TG 16:1_33:1

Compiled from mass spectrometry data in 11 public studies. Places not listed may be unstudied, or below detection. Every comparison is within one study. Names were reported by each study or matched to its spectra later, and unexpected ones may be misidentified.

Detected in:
- blood plasma (Homo sapiens); 3 studies
- blood serum (Bos taurus); 1 study
- blood serum (Homo sapiens); 1 study
- umbilical cord blood plasma (Homo sapiens); 1 study
- MCF-7 cells (Homo sapiens); 1 study
- T-47D cells (Homo sapiens); 1 study
- feces (Homo sapiens); 1 study
- A549 cells (Homo sapiens); 1 study
- bone marrow-derived macrophages (Mus musculus); 1 study
- liver (Mus musculus); 1 study

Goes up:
- acetylated LDL preload vs untreated, in bone marrow-derived macrophages from male C57BL/6J mice: 3.4-fold (n=4)
- TLR2 ligand (48 h) vs untreated, in bone marrow-derived macrophages from male C57BL/6J mice: 3.3-fold (n=4)
- TLR3 ligand (48 h) vs untreated, in bone marrow-derived macrophages from male C57BL/6J mice: 11-fold (n=4)
- TLR4 ligand (48 h) vs untreated, in bone marrow-derived macrophages from male C57BL/6J mice: 26-fold (n=4); this study has 7 more such comparisons
- TLR2 ligand (48 h) vs untreated, in bone marrow-derived macrophages differentiated in culture from C57BL/6J mice: 6.7-fold (n=4)
- TLR3 ligand (48 h) vs untreated, in bone marrow-derived macrophages differentiated in culture from C57BL/6J mice: 7.4-fold (n=4)
- TLR4 ligand (48 h) vs untreated, in bone marrow-derived macrophages differentiated in culture from C57BL/6J mice: 9.5-fold (n=4)
- TLR7 ligand (48 h) vs untreated, in bone marrow-derived macrophages differentiated in culture from C57BL/6J mice: 18-fold (n=4)
- TLR9 ligand (48 h) vs untreated, in bone marrow-derived macrophages differentiated in culture from C57BL/6J mice: 7.8-fold (n=4)
- TLR2 ligand (48 h) vs untreated, wild type, in bone marrow-derived macrophages from C57BL/6J mice: 5.4-fold (n=4)
- TLR3 ligand (48 h) vs untreated, wild type, in bone marrow-derived macrophages from C57BL/6J mice: 3.9-fold (n=3)
- TLR4 ligand (48 h) vs untreated, wild type, in bone marrow-derived macrophages from C57BL/6J mice: 8.1-fold (n=4)
- TLR2 ligand (48 h) vs untreated, in bone marrow-derived macrophages from C57BL/6J mice: 7.9-fold (n=4)
- TLR3 ligand (48 h) vs untreated, in bone marrow-derived macrophages from C57BL/6J mice: 19-fold (n=4)
- TLR4 ligand (48 h) vs untreated, in bone marrow-derived macrophages from C57BL/6J mice: 16-fold (n=4)
- TLR7 ligand (48 h) vs untreated, in bone marrow-derived macrophages from C57BL/6J mice: 38-fold (n=4); this study has 2 more such comparisons
- interferon-beta vs untreated, in bone marrow-derived macrophages from C57BL/6J mice, wild-type: 1.5-fold (n=4)
- interferon-gamma vs untreated, in bone marrow-derived macrophages from C57BL/6J mice, wild-type: 4.1-fold (n=4)
- TLR3 ligand vs untreated, in bone marrow-derived macrophages from C57BL/6J mice, wild-type: 5.3-fold (n=4)
- TLR4 ligand vs untreated, in bone marrow-derived macrophages from C57BL/6J mice, wild-type: 9.5-fold (n=4); this study has 4 more such comparisons
- chronic 10% CCl4 vs olive oil control, in liver of adult male mice: 1.8-fold (n=6)

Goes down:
- giredestrant plus palbociclib (7 days) vs DMSO, in human T-47D breast cancer cells: 2.3-fold (n=4)